Danio rerio tgm2a, Transglutaminase 2, C polypeptide A

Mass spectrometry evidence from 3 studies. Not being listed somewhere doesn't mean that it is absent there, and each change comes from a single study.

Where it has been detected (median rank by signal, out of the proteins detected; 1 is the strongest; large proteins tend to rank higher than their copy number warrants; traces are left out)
  larva [rank 990 of 6000 (1 study)]
  larval trunk [rank 1200 of 5700 (1 study)]
  embryo [rank 1100 of 1500 (1 study)]